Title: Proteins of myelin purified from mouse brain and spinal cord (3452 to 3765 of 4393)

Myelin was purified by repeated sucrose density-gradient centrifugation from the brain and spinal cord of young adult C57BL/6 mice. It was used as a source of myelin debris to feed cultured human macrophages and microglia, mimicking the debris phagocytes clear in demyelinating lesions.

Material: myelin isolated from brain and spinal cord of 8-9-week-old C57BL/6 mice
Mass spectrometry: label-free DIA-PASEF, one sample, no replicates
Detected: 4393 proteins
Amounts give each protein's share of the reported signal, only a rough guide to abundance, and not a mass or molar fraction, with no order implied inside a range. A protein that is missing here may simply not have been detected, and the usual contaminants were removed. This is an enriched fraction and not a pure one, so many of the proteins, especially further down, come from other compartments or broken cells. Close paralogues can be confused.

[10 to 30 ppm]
Symbol	Description	Known location
Aamp	Angio-associated migratory cell protein	
Aarsd1	Alanyl-tRNA editing protein Aarsd1	cytoplasm
Abcb1a	ATP-dependent translocase ABCB1	cell membrane and apical cell membrane
Abcc4	ATP-binding cassette sub-family C member 4	basolateral cell membrane and apical cell membrane
Abhd3	Phospholipase ABHD3	membrane
Acap3	Arf-GAP with coiled-coil, ANK repeat and PH domain-containing protein	
Afg1l	AFG1-like ATPase	mitochondrion
Ago3	Protein argonaute-3	cytoplasm and p-body
Agpat5	1-acyl-sn-glycerol-3-phosphate acyltransferase epsilon	endoplasmic reticulum and nucleus
Aif1l	Allograft inflammatory factor 1-like	cytoplasm and cytoskeleton
Amacr	Alpha-methylacyl-CoA racemase	peroxisome and mitochondrion
Anks1a	Ankyrin repeat and SAM domain-containing protein 1A	cytoplasm and cell projection
Ano4	Anoctamin-4	cell membrane
Anp32e	Acidic leucine-rich nuclear phosphoprotein 32 family member E	cytoplasm and nucleus
Apc	Adenomatous polyposis coli protein	cell junction and adherens junction
Arhgap32	Rho GTPase-activating protein 32	postsynaptic density and cell projection
Arrb2	Beta-arrestin-2	cytoplasm and nucleus
Asap2	Arf-GAP with SH3 domain, ANK repeat and PH domain-containing protein 2	cytoplasm and Golgi
Atcay	Caytaxin	cell projection and axon
Ate1	Arginyl-tRNA--protein transferase 1	nucleus and cytoplasm
Atg7	Ubiquitin-like modifier-activating enzyme ATG7	cytoplasm and preautophagosomal structure
Atl2	Atlastin-2	endoplasmic reticulum
Avl9	Late secretory pathway protein AVL9 homolog	recycling endosome and membrane
Baiap3	BAI1-associated protein 3	cytoplasm and cytosol
Bcap29	B-cell receptor-associated protein 29	endoplasmic reticulum
Bcar1	Breast cancer anti-estrogen resistance protein 1	cell junction and focal adhesion
Bltp2	Bridge-like lipid transfer protein family member 2	cell membrane and endoplasmic reticulum
Bnip3	BCL2/adenovirus E1B 19 kDa protein-interacting protein 3	mitochondrion
Bpgm	Bisphosphoglycerate mutase	
Camk4	Calcium/calmodulin-dependent protein kinase type IV	cytoplasm and nucleus
Camsap2	Calmodulin-regulated spectrin-associated protein 2	cytoplasm and cytoskeleton
Camsap3	Calmodulin-regulated spectrin-associated protein 3	cytoplasm and cytoskeleton
Ccdc177	Coiled-coil domain-containing protein 177	
Ccdc51	Mitochondrial potassium channel	mitochondrion
Ccdc92	Coiled-coil domain-containing protein 92	cytoplasm and cytoskeleton
Ccm2	Cerebral cavernous malformations protein 2 homolog	cytoplasm
Cd2ap	CD2-associated protein	cytoplasm and cytoskeleton
Cdh19	Cadherin 19, type 2	
Cenpv	Centromere protein V	chromosome and centromere
Cep97	Centrosomal protein of 97 kDa	cytoplasm and cytoskeleton
Cerk	Ceramide kinase	cytoplasm and cell membrane
Chchd4	Mitochondrial intermembrane space import and assembly protein 40	mitochondrion
Chd5	Chromodomain-helicase-DNA-binding protein 5	nucleus and chromosome
Ciapin1	Anamorsin	cytoplasm and nucleus
Cib1	Calcium and integrin-binding protein 1	membrane and cell membrane
Ckm	Creatine kinase M-type	cytoplasm
Cnnm3	Metal transporter CNNM3	cell membrane
Commd1	COMM domain-containing protein 1	nucleus and cytoplasm
Copg2	Coatomer subunit gamma-2	cytoplasm and cytosol
Coq7	NADPH-dependent 3-demethoxyubiquinone 3-hydroxylase, mitochondrial	mitochondrion
Cspg5	Chondroitin sulfate proteoglycan 5	cell membrane and synaptic cell membrane
Ctsz	Cathepsin Z	lysosome
Cyria	CYFIP-related Rac1 interactor A	membrane
Dars2	Aspartate--tRNA ligase, mitochondrial	mitochondrion
Dcps	m7GpppX diphosphatase	cytoplasm and nucleus
Ddhd1	Phospholipase DDHD1	cytoplasm
Ddx21	Nucleolar RNA helicase 2	nucleus and nucleolus
Dgkq	Diacylglycerol kinase theta	cytoplasm and cytosol
Dglucy	D-glutamate cyclase, mitochondrial	mitochondrion
Dhx9	ATP-dependent RNA helicase A	nucleus and nucleoplasm
Eefsec	Selenocysteine-specific elongation factor	cytoplasm and nucleus
Eeig1	Early estrogen-induced gene 1 protein	nucleus and cytoplasm
Eif2b1	Translation initiation factor eIF2B subunit alpha	cytoplasm and cytosol
Eif3k	Eukaryotic translation initiation factor 3 subunit K	nucleus and cytoplasm
Elfn2	Protein phosphatase 1 regulatory subunit 29	membrane
Eml4	Echinoderm microtubule-associated protein-like 4	cytoplasm and cytoskeleton
Enpep	Glutamyl aminopeptidase	cell membrane
Entpd2	Ectonucleoside triphosphate diphosphohydrolase 2	cell membrane
Epha4	Ephrin type-A receptor 4	cell membrane and cell projection
Epm2aip1	EPM2A-interacting protein 1	endoplasmic reticulum
Eps8l2	Epidermal growth factor receptor kinase substrate 8-like protein 2	cytoplasm and cell projection
Evl	Ena/VASP-like protein	cytoplasm and cytoskeleton
Farsa	Phenylalanine--tRNA ligase alpha subunit	cytoplasm
Fastkd2	FAST kinase domain-containing protein 2, mitochondrial	mitochondrion
Fat1	FAT atypical cadherin 1	
Fbln2	Fibulin-2	secreted and extracellular space
Fbxl20	F-box/LRR-repeat protein 20	cytoplasm
Fbxo21	F-box only protein 21	
Fbxo7	F-box only protein 7	cytoplasm and nucleus
Fcho2	F-BAR domain only protein 2	membrane and clathrin-coated pit
Fibp	Acidic fibroblast growth factor intracellular-binding protein	nucleus and endomembrane system
Flad1	FAD synthase	cytoplasm
Frmd4a	FERM domain-containing protein 4A	cytoplasm and cytoskeleton
Frs2	Fibroblast growth factor receptor substrate 2	membrane
Fyco1	FYVE and coiled-coil domain-containing protein 1	cytoplasmic vesicle and autophagosome
Gaa	Lysosomal alpha-glucosidase	lysosome
Gale	UDP-glucose 4-epimerase	
Gfm2	Ribosome-releasing factor 2, mitochondrial	mitochondrion
Gga1	ADP-ribosylation factor-binding protein GGA1	Golgi and endosome membrane
Gga3	ADP-ribosylation factor-binding protein GGA3	Golgi and endosome membrane
Gid8	Glucose-induced degradation protein 8 homolog	cytoplasm and nucleus
Glb1	Beta-galactosidase	lysosome
Glg1	Golgi apparatus protein 1	cell membrane and Golgi
Glrx2	Glutaredoxin-2, mitochondrial	mitochondrion and nucleus
Gpsm2	G-protein-signaling modulator 2	cytoplasm and cell cortex
Grb14	Growth factor receptor-bound protein 14	cytoplasm and endosome membrane
Gsdme	Gasdermin-E	cell membrane and cytoplasm
Gtf2f2	General transcription factor IIF subunit 2	nucleus
Hapln4	Hyaluronan and proteoglycan link protein 4	secreted and extracellular space
Hdac5	Histone deacetylase 5	nucleus and cytoplasm
Hdac6	Protein deacetylase HDAC6	cytoplasm and cytoskeleton
Hddc2	5'-deoxynucleotidase HDDC2	
Hdhd5	Haloacid dehalogenase-like hydrolase domain-containing 5	
Hmgcl	Hydroxymethylglutaryl-CoA lyase, mitochondrial	mitochondrion and peroxisome
Hs1bp3	HCLS1-binding protein 3	
Iars1	Isoleucine--tRNA ligase, cytoplasmic	cytoplasm and cytosol
Iffo1	Non-homologous end joining factor IFFO1	nucleus and nucleoplasm
Igkc	Immunoglobulin kappa constant	
Insc	Protein inscuteable homolog	cytoplasm and cell cortex
Ipo9	Importin-9	cytoplasm and nucleus
Isoc1	Isochorismatase domain-containing protein 1	
Itga1	Integrin alpha-1	membrane
Itgb8	Integrin beta-8	cell membrane
Kazn	Kazrin	cell junction and nucleus
Kcnc2	Voltage-gated potassium channel KCNC2	cell membrane and membrane
Kcnma1	Calcium-activated potassium channel subunit alpha-1	cell membrane
Kcnt1	Potassium channel subfamily T member 1	cell membrane
Kif21b	Kinesin-like protein KIF21B	cytoplasm and cytoskeleton
Klc4	Kinesin light chain 4	cytoplasm and cytoskeleton
Klhl22	Kelch-like protein 22	cytoplasm and cytosol
Kpna4	Importin subunit alpha-3	cytoplasm and nucleus
Lama1	Laminin subunit alpha-1	secreted and extracellular space
Lama2	Laminin subunit alpha-2	secreted and extracellular space
Ldlrap1	Low density lipoprotein receptor adapter protein 1	cytoplasm
Lhfpl4	LHFPL tetraspan subfamily member 4 protein	cell projection and dendrite
Lingo3	Leucine-rich repeat and immunoglobulin-like domain-containing nogo receptor-interacting protein 3	membrane
Lmbrd2	G-protein coupled receptor-associated protein LMBRD2	cell membrane
Lnpep	Leucyl-cystinyl aminopeptidase	cell membrane and endomembrane system
Lpp	Lipoma-preferred partner homolog	nucleus and cytoplasm
Lrch1	Leucine-rich repeat and calponin homology domain-containing protein 1	cytoplasm
Lrrc40	Leucine-rich repeat-containing protein 40	
Lrrc4b	Leucine-rich repeat-containing protein 4B	membrane and presynaptic cell membrane
Lurap1	Leucine rich adaptor protein 1	cytoplasm
Lyplal1	Lysophospholipase-like protein 1	cytoplasm and cytosol
Lzic	Protein LZIC	
Maged1	Melanoma-associated antigen D1	nucleus and cytoplasm
Map4k5	Mitogen-activated protein kinase kinase kinase kinase 5	cytoplasm
Mapkap1	Target of rapamycin complex 2 subunit MAPKAP1	cell membrane and endoplasmic reticulum
Mb21d2	Nucleotidyltransferase MB21D2	
Mcee	Methylmalonyl-CoA epimerase, mitochondrial	mitochondrion
Mdga2	MAM domain-containing glycosylphosphatidylinositol anchor protein 2	cell membrane
Megf10	Multiple epidermal growth factor-like domains protein 10	cell membrane and cell projection
Metap1	Methionine aminopeptidase 1	cytoplasm
Miga2	Mitoguardin 2	mitochondrion
Mix23	Protein MIX23	
Mlycd	Malonyl-CoA decarboxylase, mitochondrial	cytoplasm and mitochondrion
Mon1a	Vacuolar fusion protein MON1 homolog A	
Mprip	Myosin phosphatase Rho-interacting protein	cytoplasm and cytoskeleton
Mrpl1	Large ribosomal subunit protein uL1m	mitochondrion
Mrpl22	Large ribosomal subunit protein uL22m	mitochondrion
Mrpl23	Large ribosomal subunit protein uL23m	mitochondrion
Mrpl4	Large ribosomal subunit protein uL4m	mitochondrion
Mrps2	Small ribosomal subunit protein uS2m	mitochondrion
Mrps5	Small ribosomal subunit protein uS5m	mitochondrion
Mrps7	Small ribosomal subunit protein uS7m	mitochondrion
Mtmr6	Phosphatidylinositol-3,5-bisphosphate 3-phosphatase MTMR6	cytoplasm and endoplasmic reticulum
Mtres1	Mitochondrial transcription rescue factor 1	mitochondrion
Mycbp2	E3 ubiquitin-protein ligase MYCBP2	nucleus and cell projection
Myl6b	Myosin light chain 6B	
Naa15	N-alpha-acetyltransferase 15, NatA auxiliary subunit	cytoplasm and nucleus
Naga	Alpha-N-acetylgalactosaminidase	lysosome
Nck1	SH2/SH3 adapter protein Nck1	cytoplasm and endoplasmic reticulum
Ndel1	Nuclear distribution protein nudE-like 1	cytoplasm and cytoskeleton
Nhlrc2	NHL repeat-containing protein 2	cytoplasm and cytosol
Noa1	Nitric oxide-associated protein 1	mitochondrion
Nprl3	GATOR1 complex protein NPRL3	lysosome
Nrdc	Nardilysin	mitochondrion and cell projection
Nt5c1a	Cytosolic 5'-nucleotidase 1A	cytoplasm
Ntng1	Netrin-G1	cell membrane
Nucb1	Nucleobindin-1	Golgi and cytoplasm
Nucks1	Nuclear ubiquitous casein and cyclin-dependent kinase substrate 1	nucleus and chromosome
Nudt16	U8 snoRNA-decapping enzyme	nucleus and nucleolus
Nutf2	Nuclear transport factor 2	cytoplasm and cytosol
Ophn1	Oligophrenin-1	postsynapse and presynapse
Osbpl2	Oxysterol-binding protein-related protein 2	cytoplasm and cytosol
Osbpl9	Oxysterol-binding protein-related protein 9	late endosome membrane and Golgi
Oscp1	Protein OSCP1	basal cell membrane
Parp1	Poly [ADP-ribose] polymerase 1	chromosome and nucleus
Parp4	Protein mono-ADP-ribosyltransferase PARP4	cytoplasm and nucleus
Pars2	Probable proline--tRNA ligase, mitochondrial	mitochondrion
Pbdc1	Protein PBDC1	
Pde10a	cAMP and cAMP-inhibited cGMP 3',5'-cyclic phosphodiesterase 10A	cytoplasm and cytosol
Pde2a	cGMP-dependent 3',5'-cyclic phosphodiesterase	cytoplasm and mitochondrion
Pdlim3	PDZ and LIM domain protein 3	cytoplasm and myofibril
Pgam5	Serine/threonine-protein phosphatase PGAM5, mitochondrial	mitochondrion
Pgm3	Phosphoacetylglucosamine mutase	
Phactr2	Phosphatase and actin regulator	
Pigs	GPI-anchor transamidase component PIGS	endoplasmic reticulum
Pik3c3	Phosphatidylinositol 3-kinase catalytic subunit type 3	midbody and late endosome
Pip4p1	Type 1 phosphatidylinositol 4,5-bisphosphate 4-phosphatase	late endosome membrane and lysosome
Pithd1	PITH domain-containing protein 1	cytoplasm
Pitpnc1	Cytoplasmic phosphatidylinositol transfer protein 1	cytoplasm and nucleus
Pitpnm2	Membrane-associated phosphatidylinositol transfer protein 2	endomembrane system and cytoplasm
Pkn1	Serine/threonine-protein kinase N1	cytoplasm and nucleus
Pkn2	Serine/threonine-protein kinase N2	cytoplasm and nucleus
Pnp	Purine nucleoside phosphorylase	cytoplasm
Ppcs	Phosphopantothenate--cysteine ligase	
Ppfia1	Ppfia1 protein	
Ppfia2	Liprin-alpha-2	cytoplasm and cell surface
Ppfia4	Liprin-alpha 4	
Ppm1f	Protein phosphatase 1F	
Ppp1r13b	Apoptosis-stimulating of p53 protein 1	cytoplasm and nucleus
Ppp1r3f	Protein phosphatase 1 regulatory subunit 3F	membrane
Ppp2r2d	Serine/threonine-protein phosphatase 2A 55 kDa regulatory subunit B delta isoform	cytoplasm
Ppp4r4	Serine/threonine-protein phosphatase 4 regulatory subunit 4	cytoplasm
Prkaa2	5'-AMP-activated protein kinase catalytic subunit alpha-2	cytoplasm and nucleus
Prkag2	5'-AMP-activated protein kinase subunit gamma-2	
Prkcd	Protein kinase C delta type	cytoplasm and perinuclear region
Prkcz	Protein kinase C zeta type	cytoplasm and endosome
Prpf19	Pre-mRNA-processing factor 19	nucleus and nucleoplasm
Prrt3	Proline-rich transmembrane protein 3	membrane
Psmd14	26S proteasome non-ATPase regulatory subunit 14	
Ptdss2	Phosphatidylserine synthase 2	endoplasmic reticulum and membrane
Pter	N-acetyltaurine hydrolase	cytoplasm and cytosol
Ptgr3	Prostaglandin reductase-3	peroxisome
Ptp4a2	Protein tyrosine phosphatase type IVA 2	cell membrane and early endosome
Ptprs	Receptor-type tyrosine-protein phosphatase S	cell membrane and cell projection
Pzp	Pregnancy zone protein	secreted
Q8R092	Protein C1orf43 homolog	membrane and Golgi
Rab11fip2	Rab11 family-interacting protein 2	cell membrane and recycling endosome membrane
Rab3b	Ras-related protein Rab-3B	cell membrane and Golgi
Ranbp9	Ran-binding protein 9	cytoplasm and cell membrane
Rasal2	RAS protein activator like 2	
Rbm8a	RNA-binding protein 8A	nucleus and cytoplasm
Rdh11	Retinol dehydrogenase 11	endoplasmic reticulum
Reep1	Receptor expression-enhancing protein 1	membrane and mitochondrion
Reep2	Receptor expression-enhancing protein 2	membrane
Reps1	RalBP1-associated Eps domain-containing protein 1	membrane and clathrin-coated pit
Reps2	RalBP1-associated Eps domain-containing protein 2	cytoplasm
Rgs7bp	Regulator of G-protein signaling 7-binding protein	nucleus and cytoplasm
Rimoc1	RAB7A-interacting MON1-CCZ1 complex subunit 1	cytoplasm and cytosol
Rims4	Regulating synaptic membrane exocytosis protein 4	synapse
Rint1	RAD50-interacting protein 1	cytoplasm and endoplasmic reticulum
Rnf11	RING finger protein 11	early endosome and recycling endosome
Rpl34	Large ribosomal subunit protein eL34	cytoplasm and cytosol
Rps6ka3	Ribosomal protein S6 kinase alpha-3	nucleus and cytoplasm
Rundc3a	RUN domain-containing protein 3A	
S1pr1	Sphingosine 1-phosphate receptor 1	cell membrane and endosome
Sars2	Serine--tRNA ligase, mitochondrial	mitochondrion
Scai	Protein SCAI	membrane and nucleus
Scfd2	Sec1 family domain-containing protein 2	
Sco2	Protein SCO2 homolog, mitochondrial	mitochondrion
Sec63	Translocation protein SEC63 homolog	endoplasmic reticulum
Sema6d	Semaphorin-6D	cell membrane
Sephs1	Selenide, water dikinase 1	cell membrane and nucleus
Serac1	Protein SERAC1	mitochondrion and endoplasmic reticulum
Setd3	Actin-histidine N-methyltransferase	cytoplasm and nucleus
Sf3b2	Splicing factor 3B subunit 2	nucleus
Sf3b6	Splicing factor 3B subunit 6	nucleus
Sh3gl3	Endophilin-A3	cytoplasm and early endosome membrane
Shank3	SH3 and multiple ankyrin repeat domains protein 3	cytoplasm and synapse
Skic3	Superkiller complex protein 3	cytoplasm and nucleus
Slc25a33	Solute carrier family 25 member 33	mitochondrion
Slc25a36	Solute carrier family 25 member 36	mitochondrion
Slc2a13	Proton myo-inositol cotransporter	cell membrane
Slc4a7	Sodium bicarbonate cotransporter 3	basolateral cell membrane and apical cell membrane
Smad1/Smad5	Mothers against decapentaplegic homolog 1	cytoplasm and nucleus
Smyd5	Protein-lysine N-trimethyltransferase SMYD5	cytoplasm
Snn	Stannin	mitochondrion
Snrpd3	Small nuclear ribonucleoprotein Sm D3	cytoplasm and cytosol
Snx14	Sorting nexin-14	lysosome and late endosome membrane
Sptlc2	Serine palmitoyltransferase 2	endoplasmic reticulum
Srpk2	SRSF protein kinase 2	cytoplasm and nucleus
Stk10	Serine/threonine-protein kinase 10	cell membrane
Stk11	Serine/threonine-protein kinase STK11	nucleus and cytoplasm
Supv3l1	ATP-dependent RNA helicase SUPV3L1, mitochondrial	nucleus and mitochondrion
Tanc1	Protein TANC1	postsynaptic density
Tbc1d24	TBC1 domain family member 24	cell membrane and cytoplasm
Tbce	Tubulin-specific chaperone E	cytoplasm and cytoskeleton
Tbcel	Tubulin-specific chaperone cofactor E-like protein	cytoplasm and cytoskeleton
Tbk1	Serine/threonine-protein kinase TBK1	cytoplasm
Tcea1	Transcription elongation factor A protein 1	nucleus
Tgfbi	Transforming growth factor-beta-induced protein ig-h3	secreted and extracellular space
Tmed2	Transmembrane emp24 domain-containing protein 2	cytoplasmic vesicle membrane and cytoplasmic vesicle
Tmem132a	Transmembrane protein 132A	Golgi and endoplasmic reticulum
Tmem169	Transmembrane protein 169	membrane
Tmem186	Transmembrane protein 186	mitochondrion
Tmem19	Transmembrane protein 19	membrane
Tmem205	Transmembrane protein 205	membrane
Tmtc3	Protein O-mannosyl-transferase TMTC3	membrane and endoplasmic reticulum
Tnks	Poly [ADP-ribose] polymerase tankyrase-1	cytoplasm and Golgi
Top1	DNA topoisomerase 1	nucleus and nucleolus
Tor1aip1	Torsin-1A-interacting protein 1	nucleus
Trappc12	Trafficking protein particle complex subunit 12	endoplasmic reticulum and nucleus
Trappc5	Trafficking protein particle complex subunit 5	Golgi and endoplasmic reticulum
Trp53i11	Tumor protein p53-inducible protein 11	membrane
Trpm2	Transient receptor potential cation channel subfamily M member 2	cell membrane and perikaryon
Trpm3	Transient receptor potential cation channel subfamily M member 3	cell membrane
Ttc9	Tetratricopeptide repeat protein 9A	
Ttr	Transthyretin	secreted
Tubg1/Tubg2	Tubulin gamma-1 chain	cytoplasm and cytoskeleton
Tubgcp2	Gamma-tubulin complex component 2	cytoplasm and cytoskeleton
Tubgcp4	Gamma-tubulin complex component 4	cytoplasm and cytoskeleton
Ubap2l	Ubiquitin-associated protein 2-like	nucleus and chromosome
Ublcp1	Ubiquitin-like domain-containing CTD phosphatase 1	nucleus
Ubxn4	UBX domain-containing protein 4	endoplasmic reticulum and nucleus
Uevld	Ubiquitin-conjugating enzyme E2 variant 3	
Unc45a	Protein unc-45 homolog A	cytoplasm and perinuclear region
Usp10	Ubiquitin carboxyl-terminal hydrolase 10	cytoplasm and nucleus
Usp15	Ubiquitin carboxyl-terminal hydrolase 15	cytoplasm and nucleus
Vangl2	Vang-like protein 2	cell membrane
Vill	Villin-like protein	
Vps4b	Vacuolar protein sorting-associated protein 4B	late endosome membrane
Vps52	Vacuolar protein sorting-associated protein 52 homolog	Golgi and endosome membrane
Vwf	von Willebrand factor	secreted and extracellular space
Wars2	Tryptophan--tRNA ligase, mitochondrial	mitochondrion
Wdr26	WD repeat-containing protein 26	cytoplasm and nucleus
Wdr82	WD repeat-containing protein 82	nucleus and chromosome
Wwp2	NEDD4-like E3 ubiquitin-protein ligase WWP2	nucleus
Xpnpep3	Xaa-Pro aminopeptidase 3	mitochondrion and cytoplasm
Ybx3	Y-box-binding protein 3	cytoplasm and nucleus
Zc3h15	Zinc finger CCCH domain-containing protein 15	cytoplasm and nucleus
Zc3h7b	Zinc finger CCCH type containing 7B	
Znf207	BUB3-interacting and GLEBS motif-containing protein ZNF207	nucleus and chromosome